## Valylproline

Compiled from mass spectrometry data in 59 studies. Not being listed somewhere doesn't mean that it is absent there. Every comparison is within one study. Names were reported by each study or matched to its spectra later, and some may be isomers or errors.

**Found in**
  feces (Mus musculus); 11 studies
  feces (Homo sapiens); 5 studies
  stool (Homo sapiens); 4 studies
  feces (Rattus norvegicus); 3 studies
  feces (Acinonyx jubatus); 2 studies
  muscle (Bos taurus); 2 studies
  saliva (Homo sapiens); 2 studies
  beef muscle (Bos taurus); 1 study
  feces (Ceratotherium simum simum); 1 study
  pickles (Cucumis sativus); 1 study
  infant stool (Homo sapiens); 1 study
  urine (Homo sapiens); 1 study
  milk (Homo sapiens); 1 study
  cultured cells (Lacticaseibacillus casei); 1 study
  lettuce (Lactuca sativa); 1 study
  apple cider (Malus domestica); 1 study
  silage (Medicago sativa); 1 study
  small intestinal content (Mus musculus); 1 study
  small intestine lumen (Mus sp.); 1 study
  large intestine lumen (Mus sp.); 1 study
  cultured cells (Penicillium sp.); 1 study
  cultured cells (Pseudomonas aeruginosa); 1 study
  plant tissue (Selaginella moellendorffii); 1 study
  leaf (Sisymbrium officinale); 1 study
  fruit endocarp (Solanum lycopersicum); 1 study
  fruit locular tissue (Solanum lycopersicum); 1 study
  fruit mesocarp (Solanum lycopersicum); 1 study
  fruit placenta (Solanum lycopersicum); 1 study
  seed (Solanum lycopersicum); 1 study
  fruit skin (Solanum lycopersicum); 1 study
  midgut contents (Spodoptera frugiperda); 1 study
  cultured cells (Streptomyces nojiriensis); 1 study
  grain (Triticum aestivum); 1 study
  grape (Vitis vinifera); 1 study
  environmental samples (microbial community); 1 study
  teriyaki sauce (microbial community); 1 study
  sewage sludge (microbial community); 1 study
  feces (microbial community with Mus musculus); 1 study
  feces (microbial community with Panthera tigris); 1 study
  feces (microbial community with Ursus arctos); 1 study
  cereal vinegar sediment (microbial community); 1 study
  salami (food fermentation metagenome); 1 study
  sauerkraut (food fermentation metagenome); 1 study
  salad dressing (food metagenome); 1 study
  stuffed mushrooms (food metagenome); 1 study
  cultured cells (unidentified bacterium (cheese culture strain JB182)); 1 study
  food (various food source organisms); 1 study

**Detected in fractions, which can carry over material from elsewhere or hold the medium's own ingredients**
  cultured cells, culture medium (Staphylococcus aureus); 2 studies
  root exudate (Avena barbata); 1 study
  fermenting apple juice, supernatant (microbial community with Malus domestica); 1 study